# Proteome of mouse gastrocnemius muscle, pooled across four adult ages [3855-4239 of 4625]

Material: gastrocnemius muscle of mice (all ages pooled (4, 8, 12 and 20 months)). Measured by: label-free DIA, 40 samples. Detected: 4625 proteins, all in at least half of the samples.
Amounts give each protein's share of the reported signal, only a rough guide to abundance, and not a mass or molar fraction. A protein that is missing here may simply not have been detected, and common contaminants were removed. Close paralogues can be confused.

rank	symbol	name	abundance (ppm)	seen in
3855	Igkv8-24	Immunoglobulin kappa chain variable 8-24	2.2	35/40
3856	Irs1	Insulin receptor substrate 1	2.2	39/40
3857	Clec2d	C-type lectin domain family 2 member D	2.2	40/40
3858	Hmgb3	High mobility group protein B3	2.2	36/40
3859	Ube2j1	Ubiquitin-conjugating enzyme E2 J1	2.2	40/40
3860	Ddx46	Probable ATP-dependent RNA helicase DDX46	2.2	40/40
3861	Akr1b7	Aldo-keto reductase family 1 member B7	2.2	25/40
3862	Dnm1	Dynamin-1	2.2	38/40
3863	Dock11	Dedicator of cytokinesis protein 11	2.2	40/40
3864	Nisch	Nischarin	2.2	40/40
3865	Fbxo22	F-box only protein 22	2.2	32/40
3866	Lims2	LIM and senescent cell antigen-like-containing domain protein 2	2.2	39/40
3867	Cdk12	Cyclin-dependent kinase 12	2.2	39/40
3868	Ccdc85c	Coiled-coil domain-containing protein 85C	2.2	39/40
3869	Fuom	Fucose mutarotase	2.2	40/40
3870	C1qa	Complement C1q subcomponent subunit A	2.2	38/40
3871	Mrpl24	Large ribosomal subunit protein uL24m	2.2	27/40
3872	Mta2	Metastasis-associated protein MTA2	2.2	40/40
3873	Tomm7	Mitochondrial import receptor subunit TOM7 homolog	2.2	37/40
3874	Lss	Lanosterol synthase	2.2	39/40
3875	Aasdhppt	L-aminoadipate-semialdehyde dehydrogenase-phosphopantetheinyl transferase	2.2	40/40
3876	Usp39	Ubiquitin carboxyl-terminal hydrolase 39	2.2	39/40
3877	Armh3	Armadillo-like helical domain-containing protein 3	2.2	40/40
3878	Sft2d2	Vesicle transport protein SFT2B	2.2	37/40
3879	Ddi2	Protein DDI1 homolog 2	2.2	40/40
3880	Gls2	Glutaminase liver isoform, mitochondrial	2.2	38/40
3881	Gstt3	Glutathione S-transferase theta-3	2.2	40/40
3882	C8a	Complement component C8 alpha chain	2.1	28/40
3883	Ublcp1	Ubiquitin-like domain-containing CTD phosphatase 1	2.1	40/40
3884	Mrpl30	Large ribosomal subunit protein uL30m	2.1	40/40
3885	Rapgef1	Rap guanine nucleotide exchange factor (GEF) 1	2.1	40/40
3886	Dock9	Dedicator of cytokinesis protein 9	2.1	40/40
3887	Ighv10-1	Immunoglobulin heavy variable 10-1	2.1	35/40
3888	Myl10	Myosin regulatory light chain 10	2.1	34/40
3889	Oxr1	Oxidation resistance protein 1	2.1	40/40
3890	Cyp2d26	Cytochrome P450 2D26	2.1	24/40
3891	Cad	Multifunctional protein CAD	2.1	40/40
3892	Gbp9	Guanylate-binding protein 9	2.1	40/40
3893	Nup54	Nuclear pore complex protein Nup54	2.1	37/40
3894	Xrcc5	X-ray repair cross-complementing protein 5	2.1	40/40
3895	Poglut3	Protein O-glucosyltransferase 3	2.1	40/40
3896	Asb16	Ankyrin repeat and SOCS box protein 16	2.1	37/40
3897	Hdac6	Protein deacetylase HDAC6	2.1	40/40
3898	Cadm4	Cell adhesion molecule 4	2.1	39/40
3899	Itfg1	T-cell immunomodulatory protein	2.1	40/40
3900	Abhd10	Palmitoyl-protein thioesterase ABHD10, mitochondrial	2.1	40/40
3901	Fbxo2	F-box only protein 2	2.1	23/40
3902	Galnt2	Polypeptide N-acetylgalactosaminyltransferase 2	2.1	40/40
3903	Mbl2	Mannose-binding protein C	2.1	38/40
3904	Plrg1	Pleiotropic regulator 1	2.1	40/40
3905	Xpnpep3	Xaa-Pro aminopeptidase 3	2.1	32/40
3906	Eci3	Enoyl-CoA delta isomerase 3, peroxisomal	2.1	26/40
3907	Trafd1	TRAF-type zinc finger domain-containing protein 1	2.1	35/40
3908	Ptgfrn	Prostaglandin F2 receptor negative regulator	2.1	32/40
3909	Rmc1	Regulator of MON1-CCZ1 complex	2.1	40/40
3910	Impa2	Inositol monophosphatase 2	2.1	33/40
3911	Gabarap	Gamma-aminobutyric acid receptor-associated protein	2.1	39/40
3912	Cetn2	Centrin-2	2.1	40/40
3913	Erbin	Erbin	2.1	39/40
3914	Nudt12	NAD-capped RNA hydrolase NUDT12	2.1	40/40
3915	Snw1	SNW domain-containing protein 1	2.1	36/40
3916	Podn	Podocan	2	35/40
3917	Cnep1r1	Nuclear envelope phosphatase-regulatory subunit 1	2	39/40
3918	Ca14	Carbonic anhydrase 14	2	29/40
3919	Casp7	Caspase-7	2	29/40
3920	Hars2	Histidine--tRNA ligase, mitochondrial	2	40/40
3921	Trappc12	Trafficking protein particle complex subunit 12	2	40/40
3922	Xrcc6	X-ray repair cross-complementing protein 6	2	40/40
3923	Dera	Deoxyribose-phosphate aldolase	2	39/40
3924	Man2b1	Lysosomal alpha-mannosidase	2	40/40
3925	Pi4k2a	Phosphatidylinositol 4-kinase type 2-alpha	2	40/40
3926	Mrps18c	Small ribosomal subunit protein bS18m	2	40/40
3927	Dmac1	Distal membrane-arm assembly complex protein 1	2	38/40
3928	Ears2	Nondiscriminating glutamyl-tRNA synthetase EARS2, mitochondrial	2	40/40
3929	Ufsp1	Ufm1-specific protease 1	2	40/40
3930	Siae	Sialate O-acetylesterase	2	40/40
3931	Vat1l	Synaptic vesicle membrane protein VAT-1 homolog-like	2	38/40
3932	Tmem41b	Transmembrane protein 41B	2	40/40
3933	Kifbp	KIF-binding protein	2	39/40
3934	Sdf2l1	Stromal cell-derived factor 2-like protein 1	2	34/40
3935	Supt4h1a/Supt4h1b	Transcription elongation factor SPT4-A	2	24/40
3936	Spcs1	Microsomal signal peptidase 12 kDa subunit	2	40/40
3937	Gfpt1	Glutamine--fructose-6-phosphate aminotransferase [isomerizing] 1	2	37/40
3938	Tpd52l1	Tumor protein D53	2	29/40
3939	Fcgrt	IgG receptor FcRn large subunit p51	2	40/40
3940	Strip1	Striatin-interacting protein 1	2	40/40
3941	Fyttd1	UAP56-interacting factor	2	25/40
3942	Pfas	Phosphoribosylformylglycinamidine synthase	2	33/40
3943	Dhx36	ATP-dependent DNA/RNA helicase DHX36	2	39/40
3944	Cnot1	CCR4-NOT transcription complex subunit 1	2	40/40
3945	Lmf1	Lipase maturation factor 1	2	40/40
3946	Urgcp	Up-regulator of cell proliferation	2	39/40
3947	Ppp6r1	Serine/threonine-protein phosphatase 6 regulatory subunit 1	2	40/40
3948	Ctnnbl1	Beta-catenin-like protein 1	1.9	40/40
3949	Pla2g12a	Group XIIA secretory phospholipase A2	1.9	39/40
3950	Cbr3	Carbonyl reductase [NADPH] 3	1.9	33/40
3951	Plpp3	Phospholipid phosphatase 3	1.9	40/40
3952	Specc1l	Cytospin-A	1.9	23/40
3953	Fcho2	F-BAR domain only protein 2	1.9	35/40
3954	Abca9	ATP-binding cassette sub-family A member 9	1.9	40/40
3955	Ube3c	Ubiquitin-protein ligase E3C	1.9	40/40
3956	Ncald	Neurocalcin-delta	1.9	30/40
3957	Usp2	Ubiquitin carboxyl-terminal hydrolase 2	1.9	39/40
3958	Hmgcs1	Hydroxymethylglutaryl-CoA synthase, cytoplasmic	1.9	40/40
3959	C1qb	Complement C1q subcomponent subunit B	1.9	38/40
3960	Dhx29	ATP-dependent RNA helicase DHX29	1.9	40/40
3961	Cask	Peripheral plasma membrane protein CASK	1.9	38/40
3962	Ddrgk1	DDRGK domain-containing protein 1	1.9	38/40
3963	Rrp12	RRP12-like protein	1.9	39/40
3964	Nt5c2	Cytosolic purine 5'-nucleotidase	1.9	40/40
3965	Mlst8	Target of rapamycin complex subunit LST8	1.9	37/40
3966	Arfip1	Arfaptin-1	1.9	33/40
3967	Mt2	Metallothionein-2	1.9	40/40
3968	Pi4ka	Phosphatidylinositol 4-kinase alpha	1.9	40/40
3969	Gatb	Glutamyl-tRNA(Gln) amidotransferase subunit B, mitochondrial	1.9	38/40
3970	Ankh	Mineralization regulator ANKH	1.9	34/40
3971	Ap3d1	AP-3 complex subunit delta-1	1.9	35/40
3972	Cfhr4	Complement factor H-related 4	1.9	33/40
3973	Cc2d1b	Coiled-coil and C2 domain-containing protein 1B	1.9	40/40
3974	Cstf2	Cleavage stimulation factor subunit 2	1.9	40/40
3975	Slc9a6	Sodium/hydrogen exchanger 6	1.9	39/40
3976	Sphk2	Sphingosine kinase 2	1.9	33/40
3977	Ankfy1	Rabankyrin-5	1.9	40/40
3978	Kpna2	Importin subunit alpha-1	1.9	40/40
3979	Stk3	Serine/threonine-protein kinase 3	1.9	40/40
3980	Ptk2	Focal adhesion kinase 1	1.9	40/40
3981	Sigmar1	Sigma non-opioid intracellular receptor 1	1.9	35/40
3982	Pbld2	Phenazine biosynthesis-like domain-containing protein 2	1.8	27/40
3983	Nfkb1	Nuclear factor NF-kappa-B p105 subunit	1.8	36/40
3984	Ighv2-9-1	Immunoglobulin heavy variable 2-9-1	1.8	33/40
3985	Fzd7	Frizzled-7	1.8	40/40
3986	Elac2	Zinc phosphodiesterase ELAC protein 2	1.8	40/40
3987	Igkv2-137	Immunoglobulin kappa chain variable 2-137	1.8	35/40
3988	Rps6ka1	Ribosomal protein S6 kinase alpha-1	1.8	36/40
3989	Ptcd2	Pentatricopeptide repeat-containing protein 2, mitochondrial	1.8	40/40
3990	Bri3bp	BRI3-binding protein	1.8	35/40
3991	Trappc11	Trafficking protein particle complex subunit 11	1.8	39/40
3992	Rasa4	Ras GTPase-activating protein 4	1.8	38/40
3993	Hspa14	Heat shock 70 kDa protein 14	1.8	40/40
3994	Trip11	Thyroid hormone receptor interactor 11	1.8	39/40
3995	Ifi211	Interferon-activable protein 211	1.8	40/40
3996	Borcs5	BLOC-1-related complex subunit 5	1.8	32/40
3997	Phyh	Phytanoyl-CoA dioxygenase, peroxisomal	1.8	40/40
3998	Gstm7	Glutathione S-transferase Mu 7	1.8	32/40
3999	Dnajc30	DnaJ homolog subfamily C member 30, mitochondrial	1.8	33/40
4000	Gucy1b1	Guanylate cyclase soluble subunit beta-1	1.8	40/40
4001	Armc10	Armadillo repeat-containing protein 10	1.8	40/40
4002	Srpk2	SRSF protein kinase 2	1.8	38/40
4003	Psmg2	Proteasome assembly chaperone 2	1.8	39/40
4004	Golga2	Golgin subfamily A member 2	1.8	40/40
4005	Icam1	Intercellular adhesion molecule 1	1.8	26/40
4006	Ryr2	Ryanodine receptor 2	1.8	40/40
4007	Atp2c1	Calcium-transporting ATPase type 2C member 1	1.8	40/40
4008	Nanp	N-acylneuraminate-9-phosphatase	1.8	39/40
4009	Igkv13-84	Immunoglobulin kappa chain variable 13-84	1.8	33/40
4010	Ogfod3	2-oxoglutarate and iron-dependent oxygenase domain-containing protein 3	1.8	40/40
4011	Akr1b8	Aldose reductase-related protein 2	1.8	40/40
4012	Hacl1	2-hydroxyacyl-CoA lyase 1	1.8	35/40
4013	Raly	RNA-binding protein Raly	1.8	39/40
4014	Zw10	Centromere/kinetochore protein zw10 homolog	1.8	40/40
4015	Glmp	Glycosylated lysosomal membrane protein	1.8	27/40
4016	Parp4	Protein mono-ADP-ribosyltransferase PARP4	1.8	40/40
4017	Vwa1	von Willebrand factor A domain-containing protein 1	1.8	40/40
4018	Arhgef1	Rho guanine nucleotide exchange factor 1	1.8	40/40
4019	Plcb4	Phosphoinositide phospholipase C	1.8	31/40
4020	Pisd	Phosphatidylserine decarboxylase proenzyme, mitochondrial	1.8	28/40
4021	Pkn2	Serine/threonine-protein kinase N2	1.8	25/40
4022	Xpnpep2	Xaa-Pro aminopeptidase 2	1.8	37/40
4023	Ddx18	ATP-dependent RNA helicase DDX18	1.8	38/40
4024	Cstf1	Cleavage stimulation factor subunit 1	1.8	40/40
4025	Mcfd2	Multiple coagulation factor deficiency protein 2 homolog	1.8	39/40
4026	Brk1	Protein BRICK1	1.8	32/40
4027	Tpmt	Thiopurine S-methyltransferase	1.8	40/40
4028	Gripap1	GRIP1-associated protein 1	1.7	38/40
4029	Tbcc	Tubulin-specific chaperone C	1.7	40/40
4030	Mtmr1	Phosphatidylinositol-3-phosphate phosphatase MTMR1	1.7	40/40
4031	Bloc1s5	Biogenesis of lysosome-related organelles complex 1 subunit 5	1.7	40/40
4032	Mrps12	Small ribosomal subunit protein uS12m	1.7	32/40
4033	Stau1	Double-stranded RNA-binding protein Staufen homolog 1	1.7	40/40
4034	Dnajc2	DnaJ homolog subfamily C member 2	1.7	40/40
4035	Sirt4	NAD-dependent protein lipoamidase sirtuin-4, mitochondrial	1.7	40/40
4036	Trappc8	Trafficking protein particle complex 8	1.7	40/40
4037	C8b	Complement component C8 beta chain	1.7	28/40
4038	Cdk16	Cyclin-dependent kinase 16	1.7	40/40
4039	Ighv1-74	Immunoglobulin heavy variable V1-74	1.7	39/40
4040	Vti1a	Vesicle transport through interaction with t-SNAREs homolog 1A	1.7	40/40
4041	Igkv6-23	Immunoglobulin kappa variable 6-23	1.7	36/40
4042	Erlec1	Endoplasmic reticulum lectin 1	1.7	39/40
4043	Rpa2	Replication protein A 32 kDa subunit	1.7	39/40
4044	Elp4	Elongator complex protein 4	1.7	39/40
4045	Cyp4f16	Cytochrome P450 CYP4F16	1.7	21/40
4046	Cpq	Carboxypeptidase Q	1.7	38/40
4047	Prpf4	U4/U6 small nuclear ribonucleoprotein Prp4	1.7	40/40
4048	Aox1	Aldehyde oxidase 1	1.7	40/40
4049	Mms19	MMS19 nucleotide excision repair protein homolog	1.7	40/40
4050	Pde4a	3',5'-cyclic-AMP phosphodiesterase 4A	1.7	38/40
4051	Cemip2	Cell surface hyaluronidase	1.7	40/40
4052	Cpm	Carboxypeptidase M	1.7	35/40
4053	Ighv7-1	Immunoglobulin heavy variable 7-1	1.7	32/40
4054	Csk	Tyrosine-protein kinase CSK	1.7	29/40
4055	Pcna	Proliferating cell nuclear antigen	1.7	34/40
4056	Prpf31	U4/U6 small nuclear ribonucleoprotein Prp31	1.7	23/40
4057	Ipo9	Importin-9	1.7	40/40
4058	Paip2	Polyadenylate-binding protein-interacting protein 2	1.7	34/40
4059	Pck1	Phosphoenolpyruvate carboxykinase, cytosolic [GTP]	1.7	23/40
4060	Ptbp3	Polypyrimidine tract-binding protein 3	1.7	30/40
4061	Ighv8-8	Immunoglobulin heavy variable 8-8	1.7	31/40
4062	Nmral1	NmrA-like family domain-containing protein 1	1.7	40/40
4063	Isg15	Ubiquitin-like protein ISG15	1.7	27/40
4064	Orm2	Alpha-1-acid glycoprotein 2	1.7	37/40
4065	Qprt	Nicotinate-nucleotide pyrophosphorylase [carboxylating]	1.7	39/40
4066	Dpy30	Protein dpy-30 homolog	1.7	40/40
4067	Ccdc93	Coiled-coil domain-containing protein 93	1.6	40/40
4068	Pdf	Peptide deformylase, mitochondrial	1.6	38/40
4069	Vps37a	Vacuolar protein sorting-associated protein 37A	1.6	40/40
4070	Pfkfb3	6-phosphofructo-2-kinase/fructose-2,6-biphosphatase 3	1.6	36/40
4071	Tcn2	Transcobalamin-2	1.6	39/40
4072	Clptm1l	Lipid scramblase CLPTM1L	1.6	40/40
4073	Mrc2	C-type mannose receptor 2	1.6	32/40
4074	Thbd	Thrombomodulin	1.6	40/40
4075	C4bpa	C4b-binding protein	1.6	36/40
4076	Trappc9	Trafficking protein particle complex subunit 9	1.6	40/40
4077	Myo1a	Unconventional myosin-Ia	1.6	21/40
4078	Ssu72	RNA polymerase II subunit A C-terminal domain phosphatase SSU72	1.6	40/40
4079	Igfbp7	Insulin-like growth factor-binding protein 7	1.6	40/40
4080	Rnaset2a/Rnaset2b	Ribonuclease T2-A	1.6	40/40
4081	Rgl2	Ral guanine nucleotide dissociation stimulator-like 2	1.6	40/40
4082	Uqcc4	Ubiquinol-cytochrome c reductase complex assembly factor 4	1.6	37/40
4083	Abcb4	Phosphatidylcholine translocator ABCB4	1.6	39/40
4084	Mif4gd	MIF4G domain-containing protein	1.6	40/40
4085	Gpx2	Glutathione peroxidase 2	1.6	25/40
4086	Tra2a	Transformer-2 protein homolog alpha	1.6	40/40
4087	Mon1a	Vacuolar fusion protein MON1 homolog A	1.6	36/40
4088	Exoc2	Exocyst complex component 2	1.6	39/40
4089	Ilkap	Integrin-linked kinase-associated serine/threonine phosphatase 2C	1.6	27/40
4090	Col3a1	Collagen alpha-1(III) chain	1.6	40/40
4091	Gusb	Beta-glucuronidase	1.6	40/40
4092	Glt28d2	N-acetylglucosaminyldiphosphodolichol N-acetylglucosaminyltransferase	1.6	32/40
4093	Tars2	Threonine--tRNA ligase, mitochondrial	1.6	40/40
4094	Atg4b	Cysteine protease ATG4B	1.6	39/40
4095	Ces3a	Carboxylesterase 3A	1.6	28/40
4096	Myo6	Unconventional myosin-VI	1.6	28/40
4097	Otud7b	OTU domain-containing protein 7B	1.6	39/40
4098	Serpina10	Protein Z-dependent protease inhibitor	1.6	40/40
4099	Sik3	Serine/threonine-protein kinase SIK3	1.6	39/40
4100	Aktip	AKT-interacting protein	1.6	38/40
4101	Akt1	RAC-alpha serine/threonine-protein kinase	1.6	40/40
4102	Pmp2	Myelin P2 protein	1.6	30/40
4103	Ighv1-62-2	Immunoglobulin heavy variable 1-62-2	1.6	25/40
4104	Rabgap1	Rab GTPase-activating protein 1	1.6	37/40
4105	Rpap1	RNA polymerase II-associated protein 1	1.6	40/40
4106	Fam120b	Constitutive coactivator of peroxisome proliferator-activated receptor gamma	1.6	35/40
4107	Wars2	Tryptophan--tRNA ligase, mitochondrial	1.5	40/40
4108	Dennd4b	DENN domain-containing protein 4B	1.5	40/40
4109	Atrx	Transcriptional regulator ATRX	1.5	40/40
4110	Abhd6	Monoacylglycerol lipase ABHD6	1.5	39/40
4111	Naa35	N-alpha-acetyltransferase 35, NatC auxiliary subunit	1.5	35/40
4112	Chmp7	Charged multivesicular body protein 7	1.5	40/40
4113	Sec16a	Protein transport protein Sec16A	1.5	38/40
4114	Itgb2	Integrin beta-2	1.5	39/40
4115	Cth	Cystathionine gamma-lyase	1.5	33/40
4116	Sf3b4	Splicing factor 3B subunit 4	1.5	40/40
4117	Uhrf1bp1	UHRF1 (ICBP90)-binding protein 1	1.5	38/40
4118	Pcnt	Pericentrin	1.5	40/40
4119	Snap29	Synaptosomal-associated protein 29	1.5	39/40
4120	Nipsnap3b	Protein NipSnap homolog 3B	1.5	36/40
4121	Mon2	Protein MON2 homolog	1.5	40/40
4122	Hdhd3	Haloacid dehalogenase-like hydrolase domain-containing protein 3	1.5	39/40
4123	Nudcd3	NudC domain-containing protein 3	1.5	40/40
4124	Them4	Acyl-coenzyme A thioesterase THEM4	1.5	40/40
4125	Ndufaf8	NADH dehydrogenase [ubiquinone] 1 alpha subcomplex assembly factor 8	1.5	32/40
4126	Tefm	Transcription elongation factor, mitochondrial	1.5	40/40
4127	Uckl1	Uridine-cytidine kinase-like 1	1.5	37/40
4128	Icmt	Protein-S-isoprenylcysteine O-methyltransferase	1.5	39/40
4129	Lsp1	Lymphocyte-specific protein 1	1.5	40/40
4130	Bnip2	BCL2/adenovirus E1B 19 kDa protein-interacting protein 2	1.5	40/40
4131	Sel1l	Protein sel-1 homolog 1	1.5	36/40
4132	Mrps10	Small ribosomal subunit protein uS10m	1.5	39/40
4133	Polr2c	DNA-directed RNA polymerase II subunit RPB3	1.5	35/40
4134	Vwf	von Willebrand factor	1.5	39/40
4135	Pla2g15	Lysosomal phospholipase A and acyltransferase	1.5	27/40
4136	Mgam	Maltase-glucoamylase	1.5	40/40
4137	Guf1	Translation factor Guf1, mitochondrial	1.5	38/40
4138	Basp1	Brain acid soluble protein 1	1.5	39/40
4139	Igfals	Insulin-like growth factor-binding protein complex acid labile subunit	1.5	40/40
4140	Rps6kb1	Ribosomal protein S6 kinase beta-1	1.5	39/40
4141	Rangrf	Ran guanine nucleotide release factor	1.5	38/40
4142	Pacs2	Phosphofurin acidic cluster sorting protein 2	1.5	34/40
4143	Dhcr7	7-dehydrocholesterol reductase	1.5	33/40
4144	Rpl22l1	Ribosomal protein eL22-like 1	1.5	27/40
4145	Mcur1	Mitochondrial calcium uniporter regulator 1	1.5	32/40
4146	Ugt2b34	UDP-glucuronosyltransferase	1.4	28/40
4147	Sbf1	Myotubularin-related protein 5	1.4	40/40
4148	Lnx1	E3 ubiquitin-protein ligase LNX	1.4	35/40
4149	Aox2	Aldehyde oxidase 2	1.4	40/40
4150	Elp2	Elongator complex protein 2	1.4	39/40
4151	Top1	DNA topoisomerase 1	1.4	35/40
4152	Pofut2	GDP-fucose protein O-fucosyltransferase 2	1.4	34/40
4153	Yars2	Tyrosine--tRNA ligase, mitochondrial	1.4	39/40
4154	Slc28a2	Sodium/nucleoside cotransporter 2	1.4	39/40
4155	Mrpl14	Large ribosomal subunit protein uL14m	1.4	40/40
4156	Itgam	Integrin alpha-M	1.4	35/40
4157	Drap1	Dr1-associated corepressor	1.4	38/40
4158	Atl1	Atlastin-1	1.4	36/40
4159	Rprd1b	Regulation of nuclear pre-mRNA domain-containing protein 1B	1.4	39/40
4160	Naa30	N-alpha-acetyltransferase 30	1.4	40/40
4161	Ctps2	CTP synthase 2	1.4	35/40
4162	Mt1	Metallothionein-1	1.4	40/40
4163	Vil1	Villin-1	1.4	20/40
4164	Sec61g	Protein transport protein Sec61 subunit gamma	1.4	35/40
4165	Uox	Uricase	1.4	28/40
4166	Mylk4	Myosin light chain kinase family member 4	1.4	37/40
4167	Pet100	Protein PET100 homolog, mitochondrial	1.4	40/40
4168	Slc7a8	Large neutral amino acids transporter small subunit 2	1.4	40/40
4169	Septin5	Septin-5	1.4	31/40
4170	Nr3c1	Glucocorticoid receptor	1.4	39/40
4171	H2-DMb1	Class II histocompatibility antigen, M beta 1 chain	1.4	21/40
4172	Cdh17	Cadherin-17	1.4	20/40
4173	Tpk1	Thiamine pyrophosphokinase 1	1.4	38/40
4174	Plekhf2	Pleckstrin homology domain-containing family F member 2	1.4	38/40
4175	Mgp	Matrix Gla protein	1.4	30/40
4176	Prpf6	Pre-mRNA-processing factor 6	1.4	33/40
4177	Gmpr2	GMP reductase 2	1.4	40/40
4178	Cybc1	Cytochrome b-245 chaperone 1	1.4	30/40
4179	Pafah2	Platelet-activating factor acetylhydrolase 2, cytoplasmic	1.4	28/40
4180	Dut	Deoxyuridine 5'-triphosphate nucleotidohydrolase	1.4	31/40
4181	Retreg1	Reticulophagy regulator 1	1.3	38/40
4182	Pex5	Peroxisomal targeting signal 1 receptor	1.3	36/40
4183	Dtx3l	E3 ubiquitin-protein ligase DTX3L	1.3	23/40
4184	Ston2	Stonin-2	1.3	38/40
4185	Lmod1	Leiomodin-1	1.3	40/40
4186	Cd59a	CD59A glycoprotein	1.3	34/40
4187	Slfn5	Schlafen family member 5	1.3	38/40
4188	Ces2c	Acylcarnitine hydrolase	1.3	28/40
4189	Cnpy4	Protein canopy homolog 4	1.3	40/40
4190	Cyp20a1	Cytochrome P450 20A1	1.3	37/40
4191	Dnajc5	DnaJ homolog subfamily C member 5	1.3	39/40
4192	Fbxo7	F-box only protein 7	1.3	40/40
4193	Dpm3	Dolichol-phosphate mannosyltransferase subunit 3	1.3	36/40
4194	Aqp7	Aquaporin-7	1.3	33/40
4195	Tecpr1	Tectonin beta-propeller repeat-containing protein 1	1.3	38/40
4196	Ces2g	Carboxylic ester hydrolase	1.3	20/40
4197	Rpap3	RNA polymerase II-associated protein 3	1.3	40/40
4198	Dpm1	Dolichol-phosphate mannosyltransferase subunit 1	1.3	20/40
4199	Glyr1	Cytokine-like nuclear factor N-PAC	1.3	36/40
4200	Slc8a3	Sodium/calcium exchanger 3	1.3	34/40
4201	Plcg1	1-phosphatidylinositol 4,5-bisphosphate phosphodiesterase gamma-1	1.3	39/40
4202	Stim2	Stromal interaction molecule 2	1.3	40/40
4203	Hmga1	High mobility group protein HMG-I/HMG-Y	1.3	25/40
4204	Septin10	Septin-10	1.3	38/40
4205	Lmtk2	Serine/threonine-protein kinase LMTK2	1.3	25/40
4206	Golga3	Golgin subfamily A member 3	1.3	34/40
4207	Commd4	COMM domain-containing protein 4	1.3	31/40
4208	Cnot9	CCR4-NOT transcription complex subunit 9	1.3	35/40
4209	Vps11	Vacuolar protein sorting-associated protein 11 homolog	1.3	40/40
4210	Rufy3	Protein RUFY3	1.3	39/40
4211	Cstf3	Cleavage stimulation factor subunit 3	1.3	20/40
4212	Numb	Protein numb homolog	1.3	28/40
4213	Fbxo30	F-box only protein 30	1.3	35/40
4214	Fam120c	Constitutive coactivator of PPAR-gamma-like protein 2	1.3	34/40
4215	Nsun2	RNA cytosine C(5)-methyltransferase NSUN2	1.3	31/40
4216	Exoc6	Exocyst complex component 6	1.3	33/40
4217	Gpr180	Integral membrane protein GPR180	1.3	27/40
4218	Fermt3	Fermitin family homolog 3	1.3	31/40
4219	Crnkl1	Crooked neck-like protein 1	1.3	20/40
4220	Hebp1	Heme-binding protein 1	1.3	36/40
4221	Prkag2	5'-AMP-activated protein kinase subunit gamma-2	1.3	37/40
4222	Stk38l	Serine/threonine-protein kinase 38-like	1.3	37/40
4223	Sf3a2	Splicing factor 3A subunit 2	1.3	37/40
4224	H2-Ab1	H-2 class II histocompatibility antigen, A beta chain	1.3	33/40
4225	F13b	Coagulation factor XIII B chain	1.3	36/40
4226	Rchy1	RING finger and CHY zinc finger domain-containing protein 1	1.3	40/40
4227	Wasl	Actin nucleation-promoting factor WASL	1.3	25/40
4228	Rsc1a1	Regulatory solute carrier protein family 1 member 1	1.3	40/40
4229	Klhl30	Kelch-like protein 30	1.3	40/40
4230	Casp3	Caspase-3	1.3	33/40
4231	Vps53	Vacuolar protein sorting-associated protein 53 homolog	1.3	36/40
4232	Tmem245	Transmembrane protein 245	1.3	37/40
4233	Serpina3n	Serine protease inhibitor A3N	1.2	39/40
4234	Cdh1	Cadherin-1	1.2	20/40
4235	Lrrc8c	Volume-regulated anion channel subunit LRRC8C	1.2	38/40
4236	Adprm	Manganese-dependent ADP-ribose/CDP-alcohol diphosphatase	1.2	40/40
4237	Gsdmd	Gasdermin-D	1.2	23/40
4238	D17h6s53e	Uncharacterized protein C6orf47 homolog	1.2	39/40
4239	Srrm1	Serine/arginine repetitive matrix protein 1	1.2	38/40